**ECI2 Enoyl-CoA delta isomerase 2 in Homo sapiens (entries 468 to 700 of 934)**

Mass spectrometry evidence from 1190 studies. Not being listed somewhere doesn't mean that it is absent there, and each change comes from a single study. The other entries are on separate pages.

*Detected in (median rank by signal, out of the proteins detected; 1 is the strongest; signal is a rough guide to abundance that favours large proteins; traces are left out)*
- hematopoietic stem cells; no. 1700 of 3500 (1 study)
- PL45 cells; no. 1400 of 2500 (1 study)
- CA1 region of hippocampus; no. 2100 of 5300 (1 study)
- U937 cells; no. 2100 of 5400 (6 studies, 1400 to 2400)
- cultured adipocytes; no. 2200 of 6000 (1 study)
- iPSC-derived midbrain progenitor cells; no. 2400 of 6700 (1 study)
- SK-N-SH cells (Homo sapiens with Japanese encephalitis virus); no. 1600 of 3200 (1 study)
- entorhinal cortex; no. 2000 of 4800 (1 study)
- conventional CD4+ T cells; no. 1600 of 3000 (1 study)
- 1BR3-hTERT cells; no. 2500 of 7400 (1 study)
- U-87 MG cells; no. 1600 of 3000 (3 studies, 1300 to 2400)
- RH36 cells; no. 1900 of 4300 (1 study)
- CD4+ T cells; no. 2600 of 7700 (2 studies, 2200 to 3000)
- ERα-CALUX cells; no. 2000 of 4700 (1 study)
- SUP-T1 cells; no. 1500 of 2700 (2 studies, 1500 to 1600)
- QH cells; no. 1800 of 3500 (1 study)
- SCC-25 cells; no. 1700 of 3300 (1 study)
- RPTEC/TERT1 cells; no. 1700 of 3300 (2 studies, 1700 to 1800)
- MRC-5 cells; no. 2100 of 4700 (2 studies, 2000 to 2100)
- brain; no. 2100 of 4900 (4 studies, 1700 to 2400)
- SH-SY5Y cells; no. 2600 of 7500 (12 studies, middle half 2200 to 3100)
- dermal microvascular endothelial cells; no. 2500 of 6700 (2 studies, 1100 to 3900)
- iPSC-derived cortical neurons; no. 2200 of 5500 (2 studies, 2000 to 2500)
- cardiac fibroblasts; no. 1900 of 3900 (1 study)
- giant cell tumor of bone cells; no. 2600 of 7000 (1 study)
- substantia nigra; no. 2200 of 5000 (2 studies, 1500 to 2800)
- lung adenocarcinoma cells; no. 2600 of 7100 (2 studies, 800 to 4300)
- N/TERT keratinocytes; no. 2100 of 4700 (1 study)
- OMM2.3 cells; no. 1800 of 3300 (1 study)
- CD8+ CAR-T cells; no. 2400 of 6400 (1 study)
- induced neurons; no. 2700 of 7600 (3 studies, 2400 to 3500)
- SK-N-SH cells (Homo sapiens with Severe acute respiratory syndrome coronavirus 2); no. 2100 of 4600 (1 study)
- PANC-1 and stellate cell co-culture; no. 1400 of 2200 (1 study)
- iPSC-derived macrophages; no. 2600 of 7200 (2 studies, 2100 to 3200)
- iPSC-derived dopaminergic neurons; no. 2900 of 8800 (1 study)
- MKN cells; no. 1500 of 2200 (1 study)
- OE33 cells; no. 1900 of 3700 (1 study)
- WPMY-1 cells; no. 1700 of 3100 (1 study)
- skin mast cells; no. 1700 of 2900 (1 study)
- olfactory neuroepithelial cells; no. 1700 of 2900 (1 study)
- iPSC-derived neural cells; no. 2900 of 8300 (1 study)
- A549 cells (Homo sapiens with Severe acute respiratory syndrome coronavirus 2); no. 2100 of 4500 (3 studies, 1900 to 2800)
- A549 cells (Homo sapiens with Human adenovirus C serotype 5); no. 2400 of 5600 (1 study)
- regulatory T cells; no. 1800 of 3100 (1 study)
- Caco-2 cells (Homo sapiens with Severe acute respiratory syndrome coronavirus 2); no. 2300 of 5100 (4 studies, 1600 to 3100)
- 451Lu cells; no. 2000 of 4000 (1 study)
- peripheral blood mononuclear cells; no. 2500 of 6100 (4 studies, 1800 to 3000)
- bronchial epithelial cells; no. 2100 of 4600 (2 studies, 1600 to 2700)
- SCC61 cells; no. 1800 of 3300 (1 study)
- embryoid bodies; no. 2700 of 7200 (1 study)
- chronic lymphocytic leukemia cells; no. 2000 of 4000 (2 studies, 1700 to 2400)
- MKL-1 cells (Homo sapiens with Merkel cell polyomavirus); no. 2000 of 3900 (1 study)
- 92-1 cells; no. 1700 of 2900 (1 study)
- A549-ACE2 cells (Homo sapiens with Severe acute respiratory syndrome-related coronavirus); no. 2400 of 5700 (1 study)
- NLF cells; no. 1900 of 3600 (1 study)
- iPSC-derived cardioids; no. 2200 of 4600 (1 study)
- HPDE cells; no. 1600 of 2500 (1 study)
- U251 cells; no. 2400 of 5400 (3 studies, 1700 to 3500)
- peripheral blood leukocytes; no. 2000 of 4100 (1 study)
- HCCLM3 cells; no. 2500 of 5800 (1 study)
- A375 cells; no. 2500 of 5800 (11 studies, middle half 2100 to 2800)
- HSB-2 cells; no. 1900 of 3300 (1 study)
- RS4;11 cells; no. 2500 of 5800 (1 study)
- UMRC-2 cells; no. 1600 of 2400 (1 study)
- PSN1 cells; no. 3100 of 8900 (1 study)
- iPSC-derived neurons; no. 2700 of 6800 (6 studies, 1700 to 4700)
- T24 cells; no. 1800 of 3000 (3 studies, 1100 to 1900)
- subcutaneous adipose tissue; no. 2300 of 4800 (2 studies, 1900 to 2600)
- tumor; no. 2600 of 6200 (1 study)
- bone marrow mesenchymal progenitor cells; no. 1900 of 3500 (1 study)
- iPSC-derived astrocytes (Homo sapiens with JC polyomavirus); no. 2800 of 7600 (1 study)
- breast; no. 2700 of 6600 (2 studies, 2200 to 3100)
- KBM-7 cells; no. 2900 of 7500 (1 study)
- melanoma; no. 2800 of 7400 (2 studies, 1800 to 3800)
- pluripotent stem cell-derived neurons; no. 2100 of 4100 (1 study)
- SK-N-BE(2) cells; no. 2700 of 6600 (2 studies, 2200 to 3100)
- platelets; no. 2000 of 3500 (3 studies, 1500 to 2700)
- colon cancer cells; no. 2600 of 6100 (1 study)
- OCI-AML3 cells; no. 2100 of 4100 (3 studies, 2000 to 3800)
- differentiated neurons; no. 1900 of 3200 (1 study)
- Hs 766T cells; no. 1700 of 2700 (1 study)
- telencephalic organoids; no. 2600 of 5900 (1 study)
- pelvis; no. 2500 of 5400 (1 study)
- placental villi (Homo sapiens with Zika virus); no. 1900 of 3200 (1 study)
- LUHMES cells; no. 2300 of 4700 (2 studies, 2100 to 2600)
- HEL92.1.7 cells; no. 2600 of 5800 (1 study)
- Calu-3 cells (Homo sapiens with Severe acute respiratory syndrome coronavirus 2); no. 2900 of 7400 (4 studies, 2100 to 3800)
- iPSC-derived midbrain dopaminergic neurons; no. 2800 of 6800 (2 studies, 2200 to 3300)
- A375R cells; no. 2500 of 5600 (1 study)
- AML cells; no. 2600 of 6000 (3 studies, 1400 to 3200)
- double-positive cells; no. 2600 of 5800 (1 study)
- WM239A cells; no. 2900 of 7200 (1 study)
- articular chondrocytes; no. 2900 of 7200 (1 study)
- nasal epithelium ALI culture (Homo sapiens with Severe acute respiratory syndrome coronavirus 2); no. 2300 of 4300 (1 study)
- hippocampal graft (Homo sapiens with Mus musculus); no. 3000 of 7600 (1 study)
- premotor cortex; no. 2100 of 3700 (1 study)
- HCT-15 cells; no. 2600 of 5900 (2 studies, 1700 to 3600)
- small airway; no. 1800 of 2600 (1 study)
- iPSC-derived cardiomyocyte differentiation culture; no. 2300 of 4400 (1 study)
- coronary artery smooth muscle cells; no. 2000 of 3400 (1 study)
- 143B cells; no. 2300 of 4500 (1 study)
- thyroid gland; no. 2200 of 4100 (2 studies, 1600 to 2900)
- RERF-LC-KJ cells; no. 2000 of 3300 (1 study)
- CD4+ CAR-T cells; no. 2500 of 5100 (1 study)
- LPS141 cells; no. 2900 of 6600 (1 study)
- H1944 cells; no. 1800 of 2700 (1 study)
- NCI-H838 cells; no. 2000 of 3100 (1 study)
- Calu-3 cells; no. 3000 of 7400 (2 studies, 2300 to 3800)
- pluripotent stem cells; no. 2600 of 5600 (1 study)
- A673 cells; no. 2700 of 5900 (2 studies, 2000 to 3500)
- UM-UC-3 cells; no. 2300 of 4100 (2 studies, 2100 to 2500)
- neural stem cell spheroids; no. 1800 of 2600 (1 study)
- cerebellum; no. 2100 of 3500 (4 studies, 1600 to 2400)
- cartilage chondrocytes; no. 2000 of 3100 (1 study)
- SK-BR-3 cells; no. 2700 of 5700 (2 studies, 1900 to 3500)
- peripheral blood AML blasts; no. 2700 of 5500 (1 study)
- nasal epithelium ALI culture; no. 2300 of 4300 (1 study)
- monocyte-derived macrophages; no. 2700 of 5800 (5 studies, 2400 to 4000)
- HL-60 cells; no. 2700 of 5700 (3 studies, 2300 to 3500)
- medulloblastoma tumor; no. 3300 of 8300 (1 study)
- motor cortex; no. 2000 of 3000 (1 study)
- MCF7 and T47D cells; no. 3100 of 7400 (1 study)
- ALL-SIL cells; no. 2100 of 3300 (1 study)
- EGI-1 cells; no. 2800 of 5800 (1 study)
- T cells; no. 2300 of 4000 (3 studies, 1500 to 2400)
- brainstem organoids; no. 2000 of 3000 (1 study)
- bronchial epithelial cells (Homo sapiens with Severe acute respiratory syndrome coronavirus 2); no. 2700 of 5400 (1 study)
- OVCAR-3 cells; no. 3400 of 8700 (2 studies, 3400 to 3500)
- LM2 cells; no. 3200 of 7400 (1 study)
- honeycomb cyst airway; no. 2200 of 3500 (1 study)
- colorectal tumor; no. 2900 of 6100 (3 studies, 2000 to 4100)
- neuroepithelial stem cells; no. 2100 of 3200 (1 study)
- PNT1A cells; no. 2700 of 5300 (1 study)
- SKM-1 cells; no. 2900 of 6000 (1 study)
- KM12 cells; no. 2800 of 5500 (2 studies, 2100 to 3400)
- lung tumor; no. 2800 of 5700 (4 studies, 1900 to 3400)
- HFF-1 cells (Homo sapiens with Monkeypox virus); no. 2100 of 3000 (1 study)
- limbal epithelial stem cells; no. 2400 of 4100 (1 study)
- pancreatic tumor epithelium; no. 2100 of 3200 (1 study)
- bronchial epithelial cells (Homo sapiens with Severe acute respiratory syndrome-related coronavirus); no. 2800 of 5400 (1 study)
- pheochromocytoma cells; no. 2300 of 3600 (1 study)
- KM12L4a cells; no. 2900 of 5600 (1 study)
- kidney tubular epithelial cells; no. 3700 of 9200 (1 study)
- pelvis bone marrow; no. 2800 of 5500 (1 study)
- HPNE cells; no. 2700 of 4900 (1 study)
- LS1034 cells; no. 3400 of 7900 (1 study)
- H441 cells; no. 3400 of 7700 (2 studies, 3100 to 3800)
- neurons; no. 3000 of 5800 (1 study)
- THP-1 macrophages (Homo sapiens with Vaccinia virus); no. 3300 of 7200 (1 study)
- Caki-2 cells; no. 2200 of 3300 (1 study)
- pancreatic neuroendocrine neoplasm; no. 3300 of 7000 (1 study)
- THP-1 cells; no. 3100 of 6100 (7 studies, 860 to 3900)
- skull bone marrow; no. 2600 of 4300 (1 study)
- PLB-985 cells; no. 3000 of 5900 (1 study)
- dentate gyrus; no. 2700 of 4900 (1 study)
- vertebra; no. 3000 of 5700 (1 study)
- AGS cells; no. 2900 of 5300 (3 studies, 2000 to 3000)
- EOL-1 cells; no. 3100 of 5900 (1 study)
- brainstem; no. 2600 of 4000 (1 study)
- parietal cortex; no. 2500 of 3700 (1 study)
- JeKo-1 cells; no. 3000 of 5500 (1 study)
- lung; no. 3100 of 5800 (5 studies, 2100 to 3300)
- temporal cortex; no. 3000 of 5300 (1 study)
- macrophages; no. 2600 of 3900 (1 study)
- IMR-90 cells; no. 3500 of 7500 (1 study)
- patient-derived tumoroids; no. 3300 of 6600 (1 study)
- skin; no. 2800 of 4700 (5 studies, 1400 to 3600)
- intracellular in epithelial cells (Pseudomonas aeruginosa with Homo sapiens); no. 2700 of 4200 (1 study)
- aortic smooth muscle cells; no. 3000 of 5300 (1 study)
- epidermis of skin equivalent; no. 2500 of 3700 (1 study)
- MOLM-13 cells; no. 3400 of 6600 (2 studies, 1700 to 5100)
- SU.86.86 cells; no. 3700 of 7900 (1 study)
- aortic valve; no. 2600 of 3800 (1 study)
- colorectal adenoma; no. 3300 of 6300 (2 studies, 2900 to 3800)
- NBL-S cells; no. 2700 of 3900 (1 study)
- SK-MEL-2 cells; no. 3500 of 6600 (1 study)
- hESC-derived organoids; no. 3600 of 7200 (1 study)
- MelJuSo cells; no. 3100 of 5000 (2 studies, 2300 to 3900)
- SD-1 cells; no. 3300 of 5700 (1 study)
- skull; no. 3200 of 5100 (1 study)
- colon organoids; no. 3900 of 7500 (1 study)
- SK-N-BE(2) cells (Homo sapiens with Human alphaherpesvirus 3); no. 3400 of 5600 (1 study)
- transplanted colon organoids; no. 3100 of 4700 (1 study)
- EBC-1 cells; no. 3200 of 5000 (2 studies, 1900 to 4500)
- KCNR cells; no. 4300 of 8700 (1 study)
- HT-29 cells; no. 4200 of 8600 (2 studies, 3300 to 5100)
- HUVEC-CS cells; no. 3500 of 5900 (1 study)
- A549 cells (Homo sapiens with Influenza B virus); no. 3400 of 5300 (1 study)
- CaOV3 cells; no. 3300 of 5000 (1 study)
- SEM cells; no. 4200 of 8100 (1 study)
- MM6 cells; no. 3600 of 5900 (1 study)
- tonsil; no. 3300 of 5000 (1 study)
- ML-2 cells; no. 3700 of 5800 (1 study)
- HPAF-II cells; no. 3400 of 4900 (1 study)
- Mono-Mac-6 cells; no. 3800 of 6000 (1 study)
- vertebra bone marrow; no. 3700 of 5400 (1 study)
- trophectoderm-like cells; no. 4700 of 8600 (1 study)
- SCaBER cells; no. 3700 of 5400 (1 study)
- pleura; no. 3800 of 5500 (1 study)
- SIG-M5 cells; no. 4000 of 5800 (1 study)
- MV4-11 cells; no. 5200 of 8400 (2 studies, 3900 to 6600)

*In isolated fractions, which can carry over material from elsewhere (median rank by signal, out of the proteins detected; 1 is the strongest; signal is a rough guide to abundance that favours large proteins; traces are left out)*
- liver, mitochondria; no. 18 of 480 (1 study)
- liver, low-speed pellet; no. 190 of 3600 (1 study)
- fibroblasts, mitochondria; no. 170 of 2300 (1 study)
- MDA-MB-231 cells, cell surface; no. 77 of 450 (1 study)
- K562 cells, mitochondria; no. 210 of 3100 (1 study)
- MDA-MB-231 cells, membranes; no. 270 of 4300 (1 study)
- HepG2 cells, mitochondria; no. 180 of 1700 (1 study)
- liver, microsomes; no. 280 of 3800 (1 study)
- U2OS cells, mitochondria; no. 220 of 2100 (1 study)
- HD-MB03 cells, nucleus; no. 230 of 2200 (1 study)
- SH-SY5Y cells, mitochondria; no. 280 of 3000 (1 study)
- HEK293 cells, mitochondria; no. 300 of 2900 (7 studies, 150 to 930)
- skeletal muscle, mitochondria-enriched fraction; no. 200 of 1100 (1 study)
- MDA-MB-231 cells, nucleus; no. 430 of 4600 (1 study)
- liver, RIPA-soluble fraction; no. 300 of 2200 (1 study)
- HEK293F cells, microsomes; no. 390 of 3500 (1 study)
- retinal pigment epithelium, mitochondria-enriched fraction; no. 430 of 4100 (1 study)
- PC-3 cells, membranes; no. 450 of 4600 (1 study)
- glioblastoma cells, mitochondria-associated membranes; no. 590 of 7500 (1 study)
- K562 cells, mitochondria insoluble fraction; no. 390 of 2700 (1 study)
- HEK293T cells, mitochondria; no. 410 of 2800 (3 studies, 360 to 460)
- HEK293T cells, SEC61b-positive ER membrane vesicles; no. 330 of 1700 (1 study)
- NCCIT cells, membranes; no. 500 of 3400 (1 study)
- fibroblasts, organelles; no. 740 of 6700 (1 study)
- kidney tubulointerstitium, cellular fraction; no. 410 of 2000 (1 study)
- kidney tubulointerstitium, extracellular matrix-enriched fraction; no. 360 of 1500 (1 study)
- trophectoderm stem cells, nanovesicles; no. 440 of 2100 (1 study)
- fibroblasts, organelles (Homo sapiens with Murine respirovirus); no. 830 of 6700 (1 study)
- kidney organoids, cellular fraction; no. 650 of 4100 (1 study)
- glomerulus, cellular fraction; no. 500 of 2300 (1 study)
- K562 cells, mitochondria soluble fraction; no. 490 of 2200 (1 study)
- kidney organoids, extracellular matrix; no. 630 of 3500 (1 study)